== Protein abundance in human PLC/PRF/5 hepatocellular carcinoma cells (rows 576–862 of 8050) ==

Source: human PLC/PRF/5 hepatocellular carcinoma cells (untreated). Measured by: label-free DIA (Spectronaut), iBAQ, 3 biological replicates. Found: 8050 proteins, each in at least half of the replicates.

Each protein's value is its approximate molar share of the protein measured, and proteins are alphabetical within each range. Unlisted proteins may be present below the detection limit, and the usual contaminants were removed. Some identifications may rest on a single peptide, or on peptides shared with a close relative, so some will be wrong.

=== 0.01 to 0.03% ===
AARS1 (Alanine--tRNA ligase, cytoplasmic) [P49588]
ABCE1 (ATP-binding cassette sub-family E member 1) [P61221]
ABCF1 (ATP-binding cassette sub-family F member 1) [Q8NE71]
ACADVL (Very long-chain specific acyl-CoA dehydrogenase, mitochondrial) [P49748]
ACOT1 (Acyl-coenzyme A thioesterase 1) [Q86TX2]
ACOT7 (Cytosolic acyl coenzyme A thioester hydrolase) [O00154]
ACOT9 (Acyl-coenzyme A thioesterase 9, mitochondrial) [Q9Y305]
ACSL3 (Fatty acid CoA ligase Acsl3) [O95573]
ACSL4 (Long-chain-fatty-acid--CoA ligase 4) [O60488]
ADRM1 (Proteasomal ubiquitin receptor ADRM1) [Q16186]
AHSA1 (Activator of 90 kDa heat shock protein ATPase homolog 1) [O95433]
AIFM1 (Apoptosis-inducing factor 1, mitochondrial) [O95831]
AK4 (Adenylate kinase 4, mitochondrial) [P27144]
ALDH18A1 (Delta-1-pyrroline-5-carboxylate synthase) [P54886]
ALDH1B1 (Aldehyde dehydrogenase X, mitochondrial) [P30837]
ALDH9A1 (4-trimethylaminobutyraldehyde dehydrogenase) [P49189]
ALDOC (Fructose-bisphosphate aldolase C) [P09972]
ANP32E (Acidic leucine-rich nuclear phosphoprotein 32 family member E) [Q9BTT0]
ANXA3 (Annexin A3) [P12429]
ANXA7 (Annexin A7) [P20073]
APOE (Apolipoprotein E) [P02649]
ARL1 (ADP-ribosylation factor-like protein 1) [P40616]
ARL3 (ADP-ribosylation factor-like protein 3) [P36405]
AS3MT (Arsenite methyltransferase) [Q9HBK9]
ATAD3A (ATPase family AAA domain-containing protein 3A) [Q9NVI7]
ATP1A1 (Sodium/potassium-transporting ATPase subunit alpha-1) [P05023]
ATP1B1 (Sodium/potassium-transporting ATPase subunit beta-1) [P05026]
ATP5MK (ATP synthase F(0) complex subunit k, mitochondrial) [Q96IX5]
ATP5PD (ATP synthase peripheral stalk subunit d, mitochondrial) [O75947]
ATP6V1A (V-type proton ATPase catalytic subunit A) [P38606]
BAZ1A (Bromodomain adjacent to zinc finger domain protein 1A) [Q9NRL2]
BTF3 (Transcription factor BTF3) [P20290]
BUB3 (Mitotic checkpoint protein BUB3) [O43684]
BZW1 (eIF5-mimic protein 2) [Q7L1Q6]
C11orf54 (Ester hydrolase C11orf54) [Q9H0W9]
CALU (Calumenin) [O43852]
CAND1 (Cullin-associated NEDD8-dissociated protein 1) [Q86VP6]
CAT (Catalase) [P04040]
CBR3 (Carbonyl reductase [NADPH] 3) [O75828]
CDV3 (Protein CDV3 homolog) [Q9UKY7]
CHMP2A (Charged multivesicular body protein 2a) [O43633]
CHORDC1 (Cysteine and histidine-rich domain-containing protein 1) [Q9UHD1]
CHP1 (Calcineurin B homologous protein 1) [Q99653]
CISD2 (CDGSH iron-sulfur domain-containing protein 2) [Q8N5K1]
CNEP1R1 (Nuclear envelope phosphatase-regulatory subunit 1) [Q8N9A8]
CNN2 (Calponin-2) [Q99439]
CNPY2 (Protein canopy homolog 2) [Q9Y2B0]
COPB2 (Coatomer subunit beta') [P35606]
COPE (Coatomer subunit epsilon) [O14579]
COPG1 (Coatomer subunit gamma-1) [Q9Y678]
CORO1C (Coronin-1C) [Q9ULV4]
COX20 (Cytochrome c oxidase assembly protein COX20, mitochondrial) [Q5RI15]
CPNE3 (Copine-3) [O75131]
CPSF6 (Cleavage and polyadenylation specificity factor subunit 6) [Q16630]
CSE1L (Exportin-2) [P55060]
CTSA (Lysosomal protective protein) [P10619]
CYB5B (Cytochrome b5 type B) [O43169]
CYB5R3 (NADH-cytochrome b5 reductase 3) [P00387]
DBI (Acyl-CoA-binding protein) [P07108]
DCUN1D5 (DCN1-like protein 5) [Q9BTE7]
DDAH1 (N(G),N(G)-dimethylarginine dimethylaminohydrolase 1) [O94760]
DDX1 (ATP-dependent RNA helicase DDX1) [Q92499]
DDX21 (Nucleolar RNA helicase 2) [Q9NR30]
DECR1 (2,4-dienoyl-CoA reductase [(3E)-enoyl-CoA-producing], mitochondrial) [Q16698]
DHX15 (ATP-dependent RNA helicase DHX15) [O43143]
DLAT (Dihydrolipoyllysine-residue acetyltransferase component of pyruvate dehydrogenase complex, mitochondrial) [P10515]
DNAJC3 (DnaJ homolog subfamily C member 3) [Q13217]
DNM1L (Dynamin-1-like protein) [O00429]
DNPH1 (5-hydroxymethyl-dUMP N-hydrolase) [O43598]
DPM1 (Dolichol-phosphate mannosyltransferase subunit 1) [O60762]
DPM3 (Dolichol-phosphate mannosyltransferase subunit 3) [Q9P2X0]
DPP3 (Dipeptidyl peptidase 3) [Q9NY33]
DTYMK (Thymidylate kinase) [P23919]
DYNC1H1 (Cytoplasmic dynein 1 heavy chain 1) [Q14204]
EBP (3-beta-hydroxysteroid-Delta(8),Delta(7)-isomerase) [Q15125]
EDF1 (Endothelial differentiation-related factor 1) [O60869]
EEF1E1 (Eukaryotic translation elongation factor 1 epsilon-1) [O43324]
EIF3C (Eukaryotic translation initiation factor 3 subunit C) [Q99613]
EIF3D (Eukaryotic translation initiation factor 3 subunit D) [O15371]
EIF3E (Eukaryotic translation initiation factor 3 subunit E) [P60228]
EIF3H (Eukaryotic translation initiation factor 3 subunit H) [O15372]
EIF3I (Eukaryotic translation initiation factor 3 subunit I) [Q13347]
EIF3J (Eukaryotic translation initiation factor 3 subunit J) [O75822]
EIF3L (Eukaryotic translation initiation factor 3 subunit L) [Q9Y262]
EIF4E (Eukaryotic translation initiation factor 4E) [P06730]
EIF4G1 (Eukaryotic translation initiation factor 4 gamma 1) [Q04637]
ELAVL1 (ELAV-like protein 1) [Q15717]
ELOC (Elongin-C) [Q15369]
EPRS1 (Bifunctional glutamate/proline--tRNA ligase) [P07814]
ERLIN2 (Erlin-2) [O94905]
ERP44 (Endoplasmic reticulum resident protein 44) [Q9BS26]
ESYT1 (Extended synaptotagmin-1) [Q9BSJ8]
ETF1 (Eukaryotic peptide chain release factor subunit 1) [P62495]
EWSR1 (RNA-binding protein EWS) [Q01844]
FAM50A (Protein FAM50A) [Q14320]
FARSA (Phenylalanine--tRNA ligase alpha subunit) [Q9Y285]
FARSB (Phenylalanine--tRNA ligase beta subunit) [Q9NSD9]
FBL (rRNA 2'-O-methyltransferase fibrillarin) [P22087]
FDPS (Farnesyl pyrophosphate synthase) [P14324]
FH (Fumarate hydratase, mitochondrial) [P07954]
G3BP2 (Ras GTPase-activating protein-binding protein 2) [Q9UN86]
GET3 (ATPase GET3) [O43681]
GLOD4 (Glyoxalase domain-containing protein 4) [Q9HC38]
GLRX (Glutaredoxin-1) [P35754]
GMDS (GDP-mannose 4,6 dehydratase) [O60547]
GNPDA1 (Glucosamine-6-phosphate deaminase 1) [P46926]
GNPDA2 (Glucosamine-6-phosphate deaminase 2) [Q8TDQ7]
GNPNAT1 (Glucosamine 6-phosphate N-acetyltransferase) [Q96EK6]
GRB2 (Growth factor receptor-bound protein 2) [P62993]
GRHPR (Glyoxylate reductase/hydroxypyruvate reductase) [Q9UBQ7]
GSS (Glutathione synthetase) [P48637]
GSTK1 (Glutathione S-transferase kappa 1) [Q9Y2Q3]
H2AC21 (Histone H2A type 2-B) [Q8IUE6]
HADH (Hydroxyacyl-coenzyme A dehydrogenase, mitochondrial) [Q16836]
HARS1 (Histidine--tRNA ligase, cytoplasmic) [P12081]
HDLBP (Vigilin) [Q00341]
HEXB (Beta-hexosaminidase subunit beta) [P07686]
HIGD1A (HIG1 domain family member 1A, mitochondrial) [Q9Y241]
HLA-A (HLA class I histocompatibility antigen, A alpha chain) [P04439]
HM13 (Signal peptide peptidase) [Q8TCT9]
HMGB3 (High mobility group protein B3) [O15347]
HMGN3 (High mobility group nucleosome-binding domain-containing protein 3) [Q15651]
HMOX1 (Heme oxygenase 1) [P09601]
HNRNPR (Heterogeneous nuclear ribonucleoprotein R) [O43390]
HSD17B11 (Estradiol 17-beta-dehydrogenase 11) [Q8NBQ5]
HSD17B12 (Very-long-chain 3-oxoacyl-CoA reductase) [Q53GQ0]
HSD17B4 (Peroxisomal multifunctional enzyme type 2) [P51659]
IARS1 (Isoleucine--tRNA ligase, cytoplasmic) [P41252]
ICAM1 (Intercellular adhesion molecule 1) [P05362]
IDH3A (Isocitrate dehydrogenase [NAD] subunit alpha, mitochondrial) [P50213]
IDI1 (Isopentenyl-diphosphate Delta-isomerase 1) [Q13907]
IFT25 (Intraflagellar transport protein 25 homolog) [Q9Y547]
IGF2BP1 (Insulin-like growth factor 2 mRNA-binding protein 1) [Q9NZI8]
IMMT (MICOS complex subunit MIC60) [Q16891]
IMP4 (U3 small nucleolar ribonucleoprotein protein IMP4) [Q96G21]
IQGAP1 (Ras GTPase-activating-like protein IQGAP1) [P46940]
ITGB1 (Integrin beta-1) [P05556]
KARS1 (Lysine--tRNA ligase) [Q15046]
LAMP1 (Lysosome-associated membrane glycoprotein 1) [P11279]
LANCL1 (Glutathione S-transferase LANCL1) [O43813]
LIN28B (Protein lin-28 homolog B) [Q6ZN17]
LMAN1 (Protein ERGIC-53) [P49257]
LRRC47 (Leucine-rich repeat-containing protein 47) [Q8N1G4]
LYZ (Lysozyme C) [P61626]
MAGED2 (Melanoma-associated antigen D2) [Q9UNF1]
MAGOHB (Protein mago nashi homolog 2) [Q96A72]
MAPK1 (Mitogen-activated protein kinase 1) [P28482]
MARS1 (Methionine--tRNA ligase, cytoplasmic) [P56192]
MATR3 (Matrin-3) [P43243]
MCTS1 (Malignant T-cell-amplified sequence 1) [Q9ULC4]
ME1 (NADP-dependent malic enzyme) [P48163]
MESD (LRP chaperone MESD) [Q14696]
MOGS (Mannosyl-oligosaccharide glucosidase) [Q13724]
MPST (3-mercaptopyruvate sulfurtransferase) [P25325]
MRTO4 (mRNA turnover protein 4 homolog) [Q9UKD2]
MVP (Major vault protein) [Q14764]
MYG1 (MYG1 exonuclease) [Q9HB07]
MYH10 (Myosin-10) [P35580]
MYL6 (Myosin light polypeptide 6) [P60660]
NAMPT (Nicotinamide phosphoribosyltransferase) [P43490]
NANS (N-acetylneuraminate-9-phosphate synthase) [Q9NR45]
NAPA (Alpha-soluble NSF attachment protein) [P54920]
NAXE (NAD(P)H-hydrate epimerase) [Q8NCW5]
NEU1 (Sialidase-1) [Q99519]
NFKB2 (Nuclear factor NF-kappa-B p100 subunit) [Q00653]
NIPSNAP1 (Protein NipSnap homolog 1) [Q9BPW8]
NOP2 (28S rRNA (cytosine(4447)-C(5))-methyltransferase) [P46087]
NTS (Neurotensin/neuromedin N) [P30990]
NUDT21 (Cleavage and polyadenylation specificity factor subunit 5) [O43809]
NUTF2 (Nuclear transport factor 2) [P61970]
OCIAD1 (OCIA domain-containing protein 1) [Q9NX40]
OSTC (Oligosaccharyltransferase complex subunit OSTC) [Q9NRP0]
PAFAH1B3 (Platelet-activating factor acetylhydrolase IB subunit alpha1) [Q15102]
PCBD1 (Pterin-4-alpha-carbinolamine dehydratase) [P61457]
PCK2 (Phosphoenolpyruvate carboxykinase [GTP], mitochondrial) [Q16822]
PCYOX1 (Prenylcysteine oxidase 1) [Q9UHG3]
PDHA1 (Pyruvate dehydrogenase E1 component subunit alpha, somatic form, mitochondrial) [P08559]
PEPD (Xaa-Pro dipeptidase) [P12955]
PFDN2 (Prefoldin subunit 2) [Q9UHV9]
PFDN6 (Prefoldin subunit 6) [O15212]
PFKL (ATP-dependent 6-phosphofructokinase, liver type) [P17858]
PFN2 (Profilin-2) [P35080]
PGAM5 (Serine/threonine-protein phosphatase PGAM5, mitochondrial) [Q96HS1]
PHGDH (D-3-phosphoglycerate dehydrogenase) [O43175]
PLIN3 (Perilipin-3) [O60664]
PPP1CC (Serine/threonine-protein phosphatase PP1-gamma catalytic subunit) [P36873]
PPP2CB (Serine/threonine-protein phosphatase 2A catalytic subunit beta isoform) [P62714]
PRKDC (DNA-dependent protein kinase catalytic subunit) [P78527]
PRPF19 (Pre-mRNA-processing factor 19) [Q9UMS4]
PSMD12 (26S proteasome non-ATPase regulatory subunit 12) [O00232]
PSMD13 (26S proteasome non-ATPase regulatory subunit 13) [Q9UNM6]
PSMD14 (26S proteasome non-ATPase regulatory subunit 14) [O00487]
PSMD3 (26S proteasome non-ATPase regulatory subunit 3) [O43242]
PSMD4 (26S proteasome non-ATPase regulatory subunit 4) [P55036]
PSMD6 (26S proteasome non-ATPase regulatory subunit 6) [Q15008]
PSMD7 (26S proteasome non-ATPase regulatory subunit 7) [P51665]
PSMD8 (26S proteasome non-ATPase regulatory subunit 8) [P48556]
PSME1 (Proteasome activator complex subunit 1) [Q06323]
PSME2 (Proteasome activator complex subunit 2) [Q9UL46]
PSME3 (Proteasome activator complex subunit 3) [P61289]
PUF60 (Poly(U)-binding-splicing factor PUF60) [Q9UHX1]
PYCR1 (Pyrroline-5-carboxylate reductase 1, mitochondrial) [P32322]
QDPR (Dihydropteridine reductase) [P09417]
RAB18 (Ras-related protein Rab-18) [Q9NP72]
RAB1A (Ras-related protein Rab-1A) [P62820]
RAB32 (Ras-related protein Rab-32) [Q13637]
RAB5C (Ras-related protein Rab-5C) [P51148]
RALB (Ras-related protein Ral-B) [P11234]
RBM14 (RNA-binding protein 14) [Q96PK6]
RBM3 (RNA-binding protein 3) [P98179]
RBM39 (RNA-binding protein 39) [Q14498]
RBPMS (RNA-binding protein with multiple splicing) [Q93062]
RCC1 (Regulator of chromosome condensation) [P18754]
RECQL (ATP-dependent DNA helicase Q1) [P46063]
REEP5 (Receptor expression-enhancing protein 5) [Q00765]
RNH1 (Ribonuclease inhibitor) [P13489]
RNPS1 (RNA-binding protein with serine-rich domain 1) [Q15287]
RPL37A (Large ribosomal subunit protein eL43) [P61513]
RPS6KA3 (Ribosomal protein S6 kinase alpha-3) [P51812]
RSL1D1 (Ribosomal L1 domain-containing protein 1) [O76021]
RSU1 (Ras suppressor protein 1) [Q15404]
RTRAF (RNA transcription, translation and transport factor protein) [Q9Y224]
S100A16 (Protein S100-A16) [Q96FQ6]
SCAMP3 (Secretory carrier-associated membrane protein 3) [O14828]
SDHB (Succinate dehydrogenase [ubiquinone] iron-sulfur subunit, mitochondrial) [P21912]
SEC11A (Signal peptidase complex catalytic subunit SEC11A) [P67812]
SEC23A (Protein transport protein Sec23A) [Q15436]
SEC61B (Protein transport protein Sec61 subunit beta) [P60468]
SEPTIN11 (Septin-11) [Q9NVA2]
SEPTIN9 (Septin-9) [Q9UHD8]
SERPINB1 (Leukocyte elastase inhibitor) [P30740]
SERPINB6 (Serpin B6) [P35237]
SERPINH1 (Serpin H1) [P50454]
SF1 (Splicing factor 1) [Q15637]
SF3B2 (Splicing factor 3B subunit 2) [Q13435]
SF3B6 (Splicing factor 3B subunit 6) [Q9Y3B4]
SH3BGRL3 (SH3 domain-binding glutamic acid-rich-like protein 3) [Q9H299]
SLC1A5 (Neutral amino acid transporter B(0)) [Q15758]
SLC25A13 (Electrogenic aspartate/glutamate antiporter SLC25A13, mitochondrial) [Q9UJS0]
SLC25A4 (ADP/ATP translocase 1) [P12235]
SLC3A2 (Amino acid transporter heavy chain SLC3A2) [P08195]
SMS (Spermine synthase) [P52788]
SNRPA (U1 small nuclear ribonucleoprotein A) [P09012]
SNRPB (Small nuclear ribonucleoprotein-associated proteins B and B') [P14678]
SNU13 (NHP2-like protein 1) [P55769]
SNX12 (Sorting nexin-12) [Q9UMY4]
SPCS1 (Signal peptidase complex subunit 1) [Q9Y6A9]
SPTAN1 (Spectrin alpha chain, non-erythrocytic 1) [Q13813]
SRPRB (Signal recognition particle receptor subunit beta) [Q9Y5M8]
SRSF10 (Serine/arginine-rich splicing factor 10) [O75494]
SRSF11 (Serine/arginine-rich splicing factor 11) [Q05519]
STAT1 (Signal transducer and activator of transcription 1-alpha/beta) [P42224]
SUGT1 (Protein SGT1 homolog) [Q9Y2Z0]
SURF4 (Surfeit locus protein 4) [O15260]
SYPL1 (Synaptophysin-like protein 1) [Q16563]
TARDBP (TAR DNA-binding protein 43) [Q13148]
TARS1 (Threonine--tRNA ligase 1, cytoplasmic) [P26639]
TBCB (Tubulin-folding cofactor B) [Q99426]
TFG (Protein TFG) [Q92734]
TIMM13 (Mitochondrial import inner membrane translocase subunit Tim13) [Q9Y5L4]
TMCO1 (Calcium load-activated calcium channel) [Q9UM00]
TMEM205 (Transmembrane protein 205) [Q6UW68]
TMSB10 (Thymosin beta-10) [P63313]
TMT1B (Thiol S-methyltransferase TMT1B) [Q6UX53]
TMX1 (Thioredoxin-related transmembrane protein 1) [Q9H3N1]
TRAP1 (Heat shock protein 75 kDa, mitochondrial) [Q12931]
TRMT112 (Multifunctional methyltransferase subunit TRM112-like protein) [Q9UI30]
TSN (Translin) [Q15631]
TST (Thiosulfate sulfurtransferase) [Q16762]
TWF1 (Twinfilin-1) [Q12792]
TXNDC12 (Thioredoxin domain-containing protein 12) [O95881]
UBA2 (SUMO-activating enzyme subunit 2) [Q9UBT2]
UBE2D2 (Ubiquitin-conjugating enzyme E2 D2) [P62837]
UBE2K (Ubiquitin-conjugating enzyme E2 K) [P61086]
UFD1 (Ubiquitin recognition factor in ER-associated degradation protein 1) [Q92890]
UFM1 (Ubiquitin-fold modifier 1) [P61960]
UGGT1 (UDP-glucose:glycoprotein glucosyltransferase 1) [Q9NYU2]
UQCRC1 (Cytochrome b-c1 complex subunit 1, mitochondrial) [P31930]
USO1 (General vesicular transport factor p115) [O60763]
USP5 (Ubiquitin carboxyl-terminal hydrolase 5) [P45974]
VARS1 (Valine--tRNA ligase) [P26640]
VASP (Vasodilator-stimulated phosphoprotein) [P50552]
VPS26A (Vacuolar protein sorting-associated protein 26A) [O75436]
VPS29 (Vacuolar protein sorting-associated protein 29) [Q9UBQ0]
VTA1 (Vacuolar protein sorting-associated protein VTA1 homolog) [Q9NP79]
WARS1 (Tryptophan--tRNA ligase, cytoplasmic) [P23381]
YARS1 (Tyrosine--tRNA ligase, cytoplasmic) [P54577]